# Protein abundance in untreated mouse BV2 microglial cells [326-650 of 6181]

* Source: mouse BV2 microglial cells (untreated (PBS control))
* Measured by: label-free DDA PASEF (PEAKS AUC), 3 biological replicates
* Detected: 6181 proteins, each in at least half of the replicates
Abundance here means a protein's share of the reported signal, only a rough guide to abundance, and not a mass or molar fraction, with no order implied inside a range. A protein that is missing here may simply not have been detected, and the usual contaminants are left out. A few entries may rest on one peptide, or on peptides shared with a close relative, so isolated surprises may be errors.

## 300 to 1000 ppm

| Symbol | Name |
| --- | --- |
| Aars1 | Alanine--tRNA ligase, cytoplasmic |
| Aatf | Protein AATF |
| Abce1 | ATP-binding cassette sub-family E member 1 |
| Abracl | Costars family protein ABRACL |
| Aco2 | Aconitate hydratase, mitochondrial |
| Actr2 | Actin-related protein 2 |
| Acy1 | Aminoacylase-1 |
| Adi1 | Acireductone dioxygenase |
| Adsl | Adenylosuccinate lyase |
| Adss2 | Adenylosuccinate synthetase isozyme 2 |
| Agk | Acylglycerol kinase, mitochondrial |
| Akr1a1 | Aldo-keto reductase family 1 member A1 |
| Akr1b1 | Aldo-keto reductase family 1 member B1 |
| Aldob | Fructose-bisphosphate aldolase B |
| Anp32a | Acidic leucine-rich nuclear phosphoprotein 32 family member A |
| Anp32b | Acidic leucine-rich nuclear phosphoprotein 32 family member B |
| Anxa5 | Annexin A5 |
| Api5 | Apoptosis inhibitor 5 |
| Arcn1 | Coatomer subunit delta |
| Arpc2 | Actin-related protein 2/3 complex subunit 2 |
| Arpc4 | Actin-related protein 2/3 complex subunit 4 |
| Arpp19 | cAMP-regulated phosphoprotein 19 |
| Asns | Asparagine synthetase [glutamine-hydrolyzing] |
| Atp1a1 | Sodium/potassium-transporting ATPase subunit alpha-1 |
| Atp2a2 | Sarcoplasmic/endoplasmic reticulum calcium ATPase 2 |
| Atp5pb | ATP synthase peripheral stalk subunit b, mitochondrial |
| Atp5po | ATP synthase peripheral stalk subunit OSCP, mitochondrial |
| Atp6v1b2 | V-type proton ATPase subunit B, brain isoform |
| Atxn10 | Ataxin-10 |
| Bag6 | Large proline-rich protein BAG6 |
| Banf1 | Barrier-to-autointegration factor |
| Bax | Apoptosis regulator BAX |
| Bclaf1 | Bcl-2-associated transcription factor 1 |
| Blmh | Bleomycin hydrolase |
| Bpnt1 | 3'(2'),5'-bisphosphate nucleotidase 1 |
| Cacybp | Calcyclin-binding protein |
| Cad | Multifunctional protein CAD |
| Capza1 | F-actin-capping protein subunit alpha-1 |
| Capza2 | F-actin-capping protein subunit alpha-2 |
| Capzb | F-actin-capping protein subunit beta |
| Cbx3 | Chromobox protein homolog 3 |
| Ccdc178 | Coiled-coil domain-containing protein 178 |
| Cdc37 | Hsp90 co-chaperone Cdc37 |
| Cdk1 | Cyclin-dependent kinase 1 |
| Cfdp1 | Craniofacial development protein 1 |
| Chordc1 | Cysteine and histidine-rich domain-containing protein 1 |
| Clic4 | Chloride intracellular channel protein 4 |
| Clint1 | Clathrin interactor 1 |
| Clu | Clusterin |
| Cndp2 | Cytosolic non-specific dipeptidase |
| Copb1 | Coatomer subunit beta |
| Copg1 | Coatomer subunit gamma-1 |
| Coro1c | Coronin-1C |
| Cs | Citrate synthase, mitochondrial |
| Cse1l | Exportin-2 |
| Csnk2a1 | Casein kinase II subunit alpha |
| Ctsb | Cathepsin B |
| Cyc1 | Cytochrome c1, heme protein, mitochondrial |
| Cycs | Cytochrome c, somatic |
| Cyrib | CYFIP-related Rac1 interactor B |
| Dab2 | Disabled homolog 2 |
| Ddx1 | ATP-dependent RNA helicase DDX1 |
| Ddx10 | Probable ATP-dependent RNA helicase DDX10 |
| Ddx17 | Probable ATP-dependent RNA helicase DDX17 |
| Ddx18 | ATP-dependent RNA helicase DDX18 |
| Ddx19a | ATP-dependent RNA helicase DDX19A |
| Ddx6 | Probable ATP-dependent RNA helicase DDX6 |
| Dek | Protein DEK |
| Dhx15 | ATP-dependent RNA helicase DHX15 |
| Dlat | Dihydrolipoyllysine-residue acetyltransferase component of pyruvate dehydrogenase complex, mitochondrial |
| Dld | Dihydrolipoyl dehydrogenase, mitochondrial |
| Dnaja1 | DnaJ homolog subfamily A member 1 |
| Dnaja2 | DnaJ homolog subfamily A member 2 |
| Dnajc8 | DnaJ homolog subfamily C member 8 |
| Dnmt1 | DNA (cytosine-5)-methyltransferase 1 |
| Dnph1 | 5-hydroxymethyl-dUMP N-hydrolase |
| Dync1h1 | Cytoplasmic dynein 1 heavy chain 1 |
| Dync1li1 | Cytoplasmic dynein 1 light intermediate chain 1 |
| Eaf1 | ELL-associated factor 1 |
| Edf1 | Endothelial differentiation-related factor 1 |
| Eftud2 | 116 kDa U5 small nuclear ribonucleoprotein component |
| Eif2a | Eukaryotic translation initiation factor 2A |
| Eif3d | Eukaryotic translation initiation factor 3 subunit D |
| Eif3f | Eukaryotic translation initiation factor 3 subunit F |
| Eif3h | Eukaryotic translation initiation factor 3 subunit H |
| Eif3i | Eukaryotic translation initiation factor 3 subunit I |
| Eif3l | Eukaryotic translation initiation factor 3 subunit L |
| Eloc | Elongin-C |
| Emb | Embigin |
| Esf1 | ESF1 homolog |
| Etf1 | Eukaryotic peptide chain release factor subunit 1 |
| Fam162a | Protein FAM162A |
| Farsa | Phenylalanine--tRNA ligase alpha subunit |
| Farsb | Phenylalanine--tRNA ligase beta subunit |
| Fdps | Farnesyl pyrophosphate synthase |
| Fes | Tyrosine-protein kinase Fes/Fps |
| Fh | Fumarate hydratase, mitochondrial |
| Flna | Filamin-A |
| Flnb | Filamin-B |
| Fth1 | Ferritin heavy chain |
| Fubp1 | Far upstream element-binding protein 1 |
| G3bp2 | Ras GTPase-activating protein-binding protein 2 |
| G6pd2 | Glucose-6-phosphate 1-dehydrogenase 2 |
| Galk1 | Galactokinase |
| Ganab | Neutral alpha-glucosidase AB |
| Gars1 | Glycine--tRNA ligase |
| Gart | Trifunctional purine biosynthetic protein adenosine-3 |
| Gatad2a | Transcriptional repressor p66 alpha |
| Glrx5 | Glutaredoxin-related protein 5, mitochondrial |
| Gmppb | Mannose-1-phosphate guanylyltransferase catalytic subunit beta |
| Gmps | GMP synthase [glutamine-hydrolyzing] |
| Got1 | Aspartate aminotransferase, cytoplasmic |
| Gpnmb | Transmembrane glycoprotein NMB |
| Gspt1 | Eukaryotic peptide chain release factor GTP-binding subunit ERF3A |
| Gstp1 | Glutathione S-transferase P 1 |
| Gstp2 | Glutathione S-transferase P 2 |
| Gtpbp4 | GTP-binding protein 4 |
| H1-4 | Histone H1.4 |
| Hadhb | Trifunctional enzyme subunit beta, mitochondrial |
| Hars1 | Histidine--tRNA ligase, cytoplasmic |
| Hcls1 | Hematopoietic lineage cell-specific protein |
| Hdac1 | Histone deacetylase 1 |
| Hmox1 | Heme oxygenase 1 |
| Hnrnpll | Heterogeneous nuclear ribonucleoprotein L-like |
| Hprt1 | Hypoxanthine-guanine phosphoribosyltransferase |
| Hspa14 | Heat shock 70 kDa protein 14 |
| Hsph1 | Heat shock protein 105 kDa |
| Hyou1 | Hypoxia up-regulated protein 1 |
| Iars1 | Isoleucine--tRNA ligase, cytoplasmic |
| Idh1 | Isocitrate dehydrogenase [NADP] cytoplasmic |
| Ipo9 | Importin-9 |
| Iqgap1 | Ras GTPase-activating-like protein IQGAP1 |
| Kars1 | Lysine--tRNA ligase |
| Kpna2 | Importin subunit alpha-1 |
| Ktn1 | Kinectin |
| Lap3 | Cytosol aminopeptidase |
| Larp4 | La-related protein 4 |
| Lasp1 | LIM and SH3 domain protein 1 |
| Lgals1 | Galectin-1 |
| Lmnb1 | Lamin-B1 |
| M6pr | Cation-dependent mannose-6-phosphate receptor |
| Macf1 |  |
| Manf | Mesencephalic astrocyte-derived neurotrophic factor |
| Mars1 | Methionine--tRNA ligase, cytoplasmic |
| Matr3 | Matrin-3 |
| Max | Protein max |
| Mcm3 | DNA replication licensing factor MCM3 |
| Mcm4 | DNA replication licensing factor MCM4 |
| Mdh1 | Malate dehydrogenase, cytoplasmic |
| Me1 | NADP-dependent malic enzyme |
| Mif | Macrophage migration inhibitory factor |
| Mrpl12 | Large ribosomal subunit protein bL12m |
| Mtdh | Protein LYRIC |
| Mydgf | Myeloid-derived growth factor |
| Myef2 | Myelin expression factor 2 |
| Myl6 | Myosin light polypeptide 6 |
| Myo15a | Unconventional myosin-XV |
| Naca |  |
| Nampt | Nicotinamide phosphoribosyltransferase |
| Nasp | Nuclear autoantigenic sperm protein |
| Nipbl | Nipped-B-like protein |
| Noc2l | Nucleolar complex protein 2 homolog |
| Nop16 | Nucleolar protein 16 |
| Nop2 | 28S rRNA (cytosine-C(5))-methyltransferase |
| Nop58 | Nucleolar protein 58 |
| Npm3 | Nucleoplasmin-3 |
| Nsun2 | RNA cytosine C(5)-methyltransferase NSUN2 |
| Nucb1 | Nucleobindin-1 |
| Nudt21 | Cleavage and polyadenylation specificity factor subunit 5 |
| Numa1 | Nuclear mitotic apparatus protein 1 |
| Oat | Ornithine aminotransferase, mitochondrial |
| Otud6b | Deubiquitinase OTUD6B |
| Pafah1b1 | Platelet-activating factor acetylhydrolase IB subunit beta |
| Pafah1b2 | Platelet-activating factor acetylhydrolase IB subunit alpha2 |
| Pak2 | Serine/threonine-protein kinase PAK 2 |
| Parp1 | Poly [ADP-ribose] polymerase 1 |
| Pcbp1 | Poly(rC)-binding protein 1 |
| Pcbp2 | Poly(rC)-binding protein 2 |
| Pcnp | PEST proteolytic signal-containing nuclear protein |
| Pdha1 | Pyruvate dehydrogenase E1 component subunit alpha, somatic form, mitochondrial |
| Pdhb | Pyruvate dehydrogenase E1 component subunit beta, mitochondrial |
| Pdia4 | Protein disulfide-isomerase A4 |
| Pdia6 | Protein disulfide-isomerase A6 |
| Pebp1 | Phosphatidylethanolamine-binding protein 1 |
| Pes1 | Pescadillo homolog |
| Pfas | Phosphoribosylformylglycinamidine synthase |
| Pfkl | ATP-dependent 6-phosphofructokinase, liver type |
| Pfkp | ATP-dependent 6-phosphofructokinase, platelet type |
| Pgm1 | Phosphoglucomutase-1 |
| Phgdh | D-3-phosphoglycerate dehydrogenase |
| Pik3ap1 | Phosphoinositide 3-kinase adapter protein 1 |
| Pla2g4a | Cytosolic phospholipase A2 |
| Plek | Pleckstrin |
| Plin3 | Perilipin-3 |
| Pno1 | RNA-binding protein PNO1 |
| Pnp | Purine nucleoside phosphorylase |
| Por | NADPH--cytochrome P450 reductase |
| Ppp4r3b | Serine/threonine-protein phosphatase 4 regulatory subunit 3B |
| Prdx3 | Thioredoxin-dependent peroxide reductase, mitochondrial |
| Prdx4 | Peroxiredoxin-4 |
| Prps1 | Ribose-phosphate pyrophosphokinase 1 |
| Psat1 | Phosphoserine aminotransferase |
| Psma3 | Proteasome subunit alpha type-3 |
| Psma5 | Proteasome subunit alpha type-5 |
| Psma6 | Proteasome subunit alpha type-6 |
| Psma7 | Proteasome subunit alpha type-7 |
| Psma8 | Proteasome subunit alpha type-8 |
| Psmb1 | Proteasome subunit beta type-1 |
| Psmb2 | Proteasome subunit beta type-2 |
| Psmb3 | Proteasome subunit beta type-3 |
| Psmb4 | Proteasome subunit beta type-4 |
| Psmb5 | Proteasome subunit beta type-5 |
| Psmb7 | Proteasome subunit beta type-7 |
| Psmc2 | 26S proteasome regulatory subunit 7 |
| Psmc4 | 26S proteasome regulatory subunit 6B |
| Psmc6 | 26S proteasome regulatory subunit 10B |
| Psmd1 | 26S proteasome non-ATPase regulatory subunit 1 |
| Psmd11 | 26S proteasome non-ATPase regulatory subunit 11 |
| Psmd6 | 26S proteasome non-ATPase regulatory subunit 6 |
| Psme1 | Proteasome activator complex subunit 1 |
| Ptbp1 | Polypyrimidine tract-binding protein 1 |
| Ptpn6 | Tyrosine-protein phosphatase non-receptor type 6 |
| Pycr2 | Pyrroline-5-carboxylate reductase 2 |
| Rab7a | Ras-related protein Rab-7a |
| Rad50 | DNA repair protein RAD50 |
| Rangap1 | Ran GTPase-activating protein 1 |
| Rbm19 | Probable RNA-binding protein 19 |
| Rbm25 | RNA-binding protein 25 |
| Rbm26 | RNA-binding protein 26 |
| Rbmx | RNA-binding motif protein, X chromosome |
| Rcc2 | Protein RCC2 |
| Rdx | Radixin |
| Rnf213 | E3 ubiquitin-protein ligase RNF213 |
| Rnps1 | RNA-binding protein with serine-rich domain 1 |
| Rpl10l | Large ribosomal subunit protein uL16-like |
| Rpl14 | Large ribosomal subunit protein eL14 |
| Rpl24 | Large ribosomal subunit protein eL24 |
| Rpl32-ps | Putative large ribosomal subunit protein eL32' |
| Rpl35 | Large ribosomal subunit protein uL29 |
| Rpl9 | Large ribosomal subunit protein uL6 |
| Rps10 | Small ribosomal subunit protein eS10 |
| Rps11 | Small ribosomal subunit protein uS17 |
| Rps12 | Small ribosomal subunit protein eS12 |
| Rps15 | Small ribosomal subunit protein uS19 |
| Rps21 | Small ribosomal subunit protein eS21 |
| Rps23 | Small ribosomal subunit protein uS12 |
| Rps24 | Small ribosomal subunit protein eS24 |
| Rps27 | Small ribosomal subunit protein eS27 |
| Rtcb | RNA-splicing ligase RtcB homolog |
| Rtn4 | Reticulon-4 |
| Safb | Scaffold attachment factor B1 |
| Sarnp | SAP domain-containing ribonucleoprotein |
| Sars1 | Serine--tRNA ligase, cytoplasmic |
| Sdf2l1 | Stromal cell-derived factor 2-like protein 1 |
| Sdha | Succinate dehydrogenase [ubiquinone] flavoprotein subunit, mitochondrial |
| Septin2 | Septin-2 |
| Septin7 | Septin-7 |
| Sf3a1 | Splicing factor 3A subunit 1 |
| Sf3a2 | Splicing factor 3A subunit 2 |
| Sf3b1 | Splicing factor 3B subunit 1 |
| Sf3b3 | Splicing factor 3B subunit 3 |
| Sf3b5 | Splicing factor 3B subunit 5 |
| Shmt1 | Serine hydroxymethyltransferase, cytosolic |
| Slc16a1 | Monocarboxylate transporter 1 |
| Slc25a3 | Solute carrier family 25 member 3 |
| Smarca5 | SWI/SNF-related matrix-associated actin-dependent regulator of chromatin subfamily A member 5 |
| Smarcc1 | SWI/SNF complex subunit SMARCC1 |
| Snd1 | Staphylococcal nuclease domain-containing protein 1 |
| Snrpd2 | Small nuclear ribonucleoprotein Sm D2 |
| Sod2 | Superoxide dismutase [Mn], mitochondrial |
| Sord | Sorbitol dehydrogenase |
| Spr | Sepiapterin reductase |
| Srrm2 | Serine/arginine repetitive matrix protein 2 |
| Srsf1 | Serine/arginine-rich splicing factor 1 |
| Srsf5 | Serine/arginine-rich splicing factor 5 |
| Srsf6 | Serine/arginine-rich splicing factor 6 |
| Srsf7 | Serine/arginine-rich splicing factor 7 |
| Ssr4 | Translocon-associated protein subunit delta |
| St13 | Hsc70-interacting protein |
| Stmn1 | Stathmin |
| Stt3a | Dolichyl-diphosphooligosaccharide--protein glycosyltransferase subunit STT3A |
| Supt16h | FACT complex subunit SPT16 |
| Taf5l | TAF5-like RNA polymerase II p300/CBP-associated factor-associated factor 65 kDa subunit 5L |
| Taldo1 | Transaldolase |
| Tardbp | TAR DNA-binding protein 43 |
| Tars1 | Threonine--tRNA ligase 1, cytoplasmic |
| Tcea1 | Transcription elongation factor A protein 1 |
| Tcof1 | Treacle protein |
| Thop1 | Thimet oligopeptidase |
| Timm13 | Mitochondrial import inner membrane translocase subunit Tim13 |
| Timm50 | Mitochondrial import inner membrane translocase subunit TIM50 |
| Timm9 | Mitochondrial import inner membrane translocase subunit Tim9 |
| Tmbim6 | Bax inhibitor 1 |
| Tmed10 | Transmembrane emp24 domain-containing protein 10 |
| Tmem97 | Sigma intracellular receptor 2 |
| Tmpo |  |
| Tmsb4x | Thymosin beta-4 |
| Top2a | DNA topoisomerase 2-alpha |
| Tpp2 | Tripeptidyl-peptidase 2 |
| Tpr | Nucleoprotein TPR |
| Trap1 | Heat shock protein 75 kDa, mitochondrial |
| Ttk | Dual specificity protein kinase TTK |
| Tufm | Elongation factor Tu, mitochondrial |
| Txnl1 | Thioredoxin-like protein 1 |
| U2af1l4 | Splicing factor U2AF 26 kDa subunit |
| U2af2 | Splicing factor U2AF 65 kDa subunit |
| Uap1l1 | UDP-N-acetylhexosamine pyrophosphorylase-like protein 1 |
| Ubap2l | Ubiquitin-associated protein 2-like |
| Ube2c | Ubiquitin-conjugating enzyme E2 C |
| Ube2k | Ubiquitin-conjugating enzyme E2 K |
| Ubqln1 | Ubiquilin-1 |
| Uchl3 | Ubiquitin carboxyl-terminal hydrolase isozyme L3 |
| Uchl4 | Ubiquitin carboxyl-terminal hydrolase isozyme L4 |
| Umps | Uridine 5'-monophosphate synthase |
| Uqcrb | Cytochrome b-c1 complex subunit 7 |
| Uqcrc1 | Cytochrome b-c1 complex subunit 1, mitochondrial |
| Vat1 | Synaptic vesicle membrane protein VAT-1 homolog |
| Vdac1 | Non-selective voltage-gated ion channel VDAC1 |
| Vps35 | Vacuolar protein sorting-associated protein 35 |
| Wars1 | Tryptophan--tRNA ligase, cytoplasmic |
| Wdr12 | Ribosome biogenesis protein WDR12 |
| Xpo1 | Exportin-1 |
| Ywhaq | 14-3-3 protein theta |
| Znf703 | Zinc finger protein 703 |
| Zpr1 | Zinc finger protein ZPR1 |